Gallus gallus ADI1 – Acireductone dioxygenase

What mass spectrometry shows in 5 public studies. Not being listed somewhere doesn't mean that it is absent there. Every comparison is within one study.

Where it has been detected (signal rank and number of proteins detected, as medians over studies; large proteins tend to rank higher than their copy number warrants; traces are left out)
  liver [rank 870 of 3300 (2 studies, 740 to 1000)]
  brain [rank 2400 of 6300 (1 study)]
  midbrain [rank 2800 of 5800 (1 study)]
  DT40 cells [rank 3800 of 6100 (1 study)]